## DNA helicase (SAOUHSC_00730), Staphylococcus aureus

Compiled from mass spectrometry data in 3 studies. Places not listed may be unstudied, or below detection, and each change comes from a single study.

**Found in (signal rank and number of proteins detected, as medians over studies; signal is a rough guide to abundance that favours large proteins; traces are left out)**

  cultured cells  rank 870 of 1500 (1 study)

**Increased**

  ciprofloxacin-resistant Staphylococcus aureus (strain NCTC 8325 background) vs ciprofloxacin-sensitive Staphylococcus aureus (strain NCTC 8325 background) | ciprofloxacin-resistant vs ciprofloxacin-sensitive strain, both in TSB medium | 1.5-fold (n=3)

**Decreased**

  ciprofloxacin-resistant Staphylococcus aureus (strain NCTC 8325 background) | A549 cell infection environment vs TSB medium | 2.2-fold (n=3)
  Staphylococcus aureus USA300 JE2 strains grown in Mueller-Hinton broth | monensin-resistant mutant 2 vs susceptible parent strain | 1.4-fold (n=2)
  Staphylococcus aureus NCTC 8325 cultures in exponential growth phase | 3.13 µM I16 vs DMSO, exponential phase | 1.6-fold (n=3)